## Agpat3 (1-acyl-sn-glycerol-3-phosphate acyltransferase gamma) in Mus musculus (entries 1 to 156 of 313)

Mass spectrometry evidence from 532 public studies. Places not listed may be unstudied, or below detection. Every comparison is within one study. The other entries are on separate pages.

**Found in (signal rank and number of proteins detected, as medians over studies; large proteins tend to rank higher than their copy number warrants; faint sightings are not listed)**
  rod photoreceptors — rank 84 of 1100 (1 study)
  adipose tissue — rank 460 of 6500 (1 study)
  neural retina — rank 470 of 6200 (2 studies, 390 to 560)
  retina — rank 330 of 3000 (16 studies, middle half 250 to 430)
  brown adipose tissue — rank 400 of 3800 (12 studies, middle half 300 to 510)
  cerebral microvessels — rank 350 of 2300 (1 study)
  skeletal muscle fibers — rank 280 of 1500 (3 studies, 67 to 790)
  cortical astrocytes — rank 670 of 6500 (1 study)
  mixed forebrain culture — rank 520 of 3300 (1 study)
  diaphragm — rank 780 of 6100 (1 study)
  primary neurons — rank 990 of 9200 (1 study)
  soleus muscle — rank 710 of 4200 (7 studies, 270 to 1100)
  blood myeloid cells — rank 870 of 6000 (1 study)
  left ventricle — rank 830 of 4700 (6 studies, 600 to 2200)
  cortical thymic epithelial cells — rank 690 of 2900 (1 study)
  spinal cord stem cell cultures — rank 900 of 4900 (1 study)
  forebrain excitatory neurons — rank 890 of 4700 (1 study)
  cardiomyocytes — rank 830 of 3900 (2 studies, 470 to 1200)
  hippocampal neurons — rank 1100 of 7300 (2 studies, 950 to 1300)
  gonadal white adipocytes — rank 1200 of 7600 (1 study)
  skeletal muscle — rank 780 of 3300 (15 studies, middle half 610 to 1500)
  splenic red pulp macrophages — rank 1100 of 6400 (1 study)
  heart — rank 960 of 4100 (27 studies, middle half 810 to 1200)
  right ventricle — rank 1000 of 4800 (4 studies, 610 to 1700)
  thalamus — rank 1400 of 8800 (1 study)
  gonadal adipose tissue — rank 1200 of 6400 (1 study)
  cone photoreceptors — rank 520 of 1100 (1 study)
  kidney tubules — rank 1200 of 6100 (2 studies, 950 to 1500)
  extensor digitorum longus muscle — rank 940 of 3400 (2 studies, 900 to 970)
  testis — rank 1200 of 5500 (8 studies, middle half 1100 to 1900)
  tibialis anterior muscle — rank 740 of 2000 (3 studies, 720 to 1200)
  gonadal white adipose tissue — rank 540 of 1000 (1 study)
  C2C12 myotubes — rank 1000 of 3700 (4 studies, 480 to 1400)
  sperm — rank 1100 of 4200 (3 studies, 670 to 1300)
  Hepa 1-6 cells — rank 1500 of 7800 (1 study)
  microglia — rank 1300 of 6100 (8 studies, middle half 1300 to 2800)
  heart left ventricle — rank 1100 of 4200 (5 studies, 460 to 2300)
  glomerulus — rank 1100 of 4200 (3 studies, 1100 to 1300)
  spinal cord neural stem cells — rank 1300 of 5400 (1 study)
  left atrium — rank 1300 of 5300 (2 studies, 830 to 1700)
  brainstem — rank 1200 of 5000 (2 studies, 1200 to 1300)
  cortex — rank 1300 of 5400 (2 studies, 620 to 2000)
  Th2 cells — rank 1500 of 7200 (2 studies, 1200 to 1800)
  cultured microglia — rank 1500 of 7000 (1 study)
  kidney — rank 1300 of 5100 (25 studies, middle half 1100 to 1600)
  heart infarct border zone — rank 1000 of 2900 (1 study)
  forebrain — rank 1600 of 7600 (1 study)
  right atrium — rank 1400 of 5500 (2 studies, 890 to 2000)
  hepatocytes — rank 1600 of 6600 (3 studies, 1400 to 1600)
  brain endothelial cells — rank 1300 of 4300 (5 studies, 1100 to 1300)
  dorsal root ganglion — rank 1700 of 7900 (3 studies, 1300 to 2100)
  NSC-34 cells — rank 1600 of 6300 (1 study)
  hypothalamus — rank 1600 of 6300 (5 studies, 1400 to 1900)
  sciatic nerve — rank 1700 of 7000 (3 studies, 1600 to 2300)
  glomeruli — rank 2000 of 9700 (1 study)
  cerebellum — rank 1300 of 4500 (10 studies, middle half 1100 to 1700)
  thymus — rank 1800 of 7800 (3 studies, 1500 to 2400)
  subcutaneous white adipose tissue — rank 1600 of 6100 (3 studies, 1400 to 1800)
  lung — rank 1600 of 5800 (15 studies, middle half 1300 to 2200)
  astrocytes — rank 1700 of 6800 (2 studies, 760 to 2700)
  epididymal white adipose tissue — rank 1600 of 5500 (4 studies, 750 to 2100)
  subcutaneous adipose tissue — rank 1700 of 6200 (2 studies, 840 to 2500)
  flexor digitorum brevis muscle — rank 870 of 1700 (1 study)
  spinal cord — rank 1300 of 3400 (4 studies, 940 to 1700)
  paw skin — rank 1800 of 6900 (2 studies, 1700 to 2000)
  intestine — rank 1900 of 7600 (3 studies, 1900 to 4500)
  liver — rank 1600 of 5100 (80 studies, middle half 1200 to 1900)
  fetal liver HSPCs — rank 1300 of 3300 (1 study)
  visceral adipose tissue — rank 1800 of 6300 (2 studies, 980 to 2600)
  alveolar type 2 cells — rank 1400 of 3700 (1 study)
  hippocampal CA pyramidal cell layer — rank 1400 of 3800 (1 study)
  nucleus pulposus — rank 1500 of 4300 (1 study)
  inhibitory forebrain neurons — rank 1400 of 3800 (1 study)
  marginal zone B cells — rank 1600 of 4900 (1 study)
  splenic marginal zone B cells — rank 1600 of 4900 (1 study)
  gastrocnemius muscle — rank 1300 of 3100 (6 studies, 880 to 1400)
  prefrontal cortex — rank 1800 of 5600 (4 studies, 1000 to 2200)
  hepatoma cells — rank 2200 of 8600 (1 study)
  N9 microglia — rank 1900 of 6300 (1 study)
  brain — rank 1800 of 5400 (39 studies, middle half 1300 to 1900)
  lymph node T cells — rank 2000 of 7000 (1 study)
  muscle — rank 1500 of 3500 (2 studies, 1200 to 1700)
  lymph node fibroblastic reticular cells — rank 1300 of 2800 (1 study)
  gastric epithelial cells — rank 1700 of 4400 (1 study)
  superior mesenteric artery — rank 1200 of 2400 (1 study)
  muscle-tendon junction — rank 1500 of 3400 (1 study)
  corpus callosum — rank 1800 of 5100 (2 studies, 1400 to 2200)
  pancreatic islets — rank 2000 of 5900 (5 studies, 1400 to 3200)
  bEnd.3 cells — rank 1900 of 5300 (2 studies, 1300 to 2400)
  cortico-hippocampal neurons — rank 1600 of 3800 (1 study)
  kidney glomerulus — rank 2400 of 8800 (1 study)
  thoracic aorta — rank 2300 of 7900 (1 study)
  dentate gyrus granule cell layer — rank 1600 of 3700 (1 study)
  ovary — rank 2200 of 6900 (2 studies, 1800 to 2600)
  B16 cells — rank 2000 of 5600 (1 study)
  ventral tegmental area — rank 1500 of 3200 (1 study)
  back skin dermis — rank 1200 of 1900 (1 study)
  spleen — rank 2400 of 7500 (9 studies, middle half 1600 to 2600)
  cerebral cortex — rank 2100 of 5600 (12 studies, middle half 1700 to 2200)
  cortical GFP-negative cells — rank 1700 of 3900 (2 studies, 1600 to 1900)
  mesangial cells — rank 1600 of 3500 (1 study)
  triceps brachii muscle — rank 1200 of 2000 (1 study)
  cortical neurons — rank 2000 of 5500 (7 studies, 1800 to 3800)
  full-grown oocytes — rank 1800 of 4200 (1 study)
  mini-oocytes — rank 2200 of 6000 (1 study)
  podocytes — rank 2100 of 5500 (2 studies, 1200 to 3000)
  cultured hippocampal neurons — rank 1900 of 4400 (1 study)
  calvarial osteoblasts — rank 2000 of 4800 (1 study)
  striatum — rank 2200 of 5700 (7 studies, 1300 to 2800)
  cytotoxic T cells — rank 2300 of 6600 (5 studies, 2100 to 3600)
  natural killer cells — rank 1900 of 4600 (2 studies, 880 to 3000)
  hippocampus — rank 1900 of 4500 (35 studies, middle half 1500 to 2200)
  tendon — rank 1700 of 3600 (1 study)
  stomach — rank 2500 of 7700 (3 studies, 2000 to 2600)
  aortic root — rank 1400 of 2400 (1 study)
  quadriceps muscle — rank 1600 of 3100 (3 studies, 1100 to 1700)
  nucleus accumbens — rank 2100 of 5400 (1 study)
  T cells — rank 2300 of 6100 (3 studies, 2100 to 2700)
  E0771 cells — rank 2300 of 6000 (1 study)
  MIN6 cells — rank 2300 of 5600 (2 studies, 1700 to 2900)
  Neuro-2a cells — rank 2600 of 7200 (2 studies, 2200 to 3000)
  glomerular endothelial cells — rank 1900 of 4000 (1 study)
  aorta — rank 2000 of 4200 (2 studies, 1800 to 2200)
  cancer-associated fibroblasts — rank 2300 of 5500 (1 study)
  tenocytes — rank 2500 of 6200 (1 study)
  lung fibroblasts — rank 2700 of 7100 (1 study)
  saliva — rank 1700 of 2700 (1 study)
  colon — rank 3000 of 8200 (4 studies, 1400 to 4800)
  CD4+ T cells — rank 2800 of 7100 (7 studies, 2000 to 3400)
  CD8+ T cells — rank 2700 of 6700 (10 studies, middle half 2200 to 2900)
  midbrain — rank 2400 of 5100 (1 study)
  naive CD8+ T cells — rank 2300 of 4700 (2 studies, 2200 to 2400)
  spleen B cells — rank 2600 of 5900 (2 studies, 2600 to 2700)
  cortical cultures (Mus musculus with Human alphaherpesvirus 1) — rank 2200 of 4100 (1 study)
  pancreatic epithelial cells — rank 2500 of 5400 (1 study)
  liver sinusoidal endothelial cells — rank 2800 of 6500 (1 study)
  skin fibroblasts — rank 2500 of 5400 (1 study)
  Paneth cells (Mus musculus with Salmonella enterica) — rank 2400 of 4600 (1 study)
  Th17 cells — rank 2700 of 6000 (1 study)
  Paneth cells — rank 2400 of 4600 (1 study)
  prostate — rank 2000 of 3100 (2 studies, 1900 to 2100)
  circle of Willis — rank 2200 of 4000 (1 study)
  Y1 cells — rank 2100 of 3400 (1 study)
  primary myoblasts — rank 2500 of 5000 (2 studies, 2300 to 2800)
  fibroblasts — rank 3200 of 7900 (1 study)
  cortical cultures — rank 2500 of 4200 (1 study)
  MEF cells — rank 2700 of 5100 (1 study)
  peritoneal mast cells — rank 2700 of 4700 (1 study)
  pancreas — rank 3400 of 7400 (2 studies, 2700 to 4100)
  small intestine — rank 3300 of 6900 (1 study)
  spinal cord macrophages — rank 3600 of 8400 (1 study)
  B16-F10 cells — rank 3400 of 7400 (1 study)
  colon epithelium (Mus musculus with Citrobacter rodentium) — rank 3200 of 6300 (1 study)
  peritoneal macrophages — rank 3400 of 6800 (1 study)
  preosteoclasts — rank 3100 of 5600 (1 study)
  neocortex — rank 3000 of 5100 (1 study)